**Danio rerio crygm2c, Crystallin, gamma M2c [Q5XTP2]**

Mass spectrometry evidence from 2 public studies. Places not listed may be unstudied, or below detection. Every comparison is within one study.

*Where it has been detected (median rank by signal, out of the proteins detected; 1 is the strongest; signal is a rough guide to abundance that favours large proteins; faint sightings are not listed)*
- eye | rank 77 of 2700 (1 study)

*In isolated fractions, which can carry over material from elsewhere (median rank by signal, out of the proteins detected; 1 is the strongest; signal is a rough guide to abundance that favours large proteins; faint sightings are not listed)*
- lens, nucleus | rank 20 of 1500 (1 study)
- lens, cortex | rank 24 of 1600 (1 study)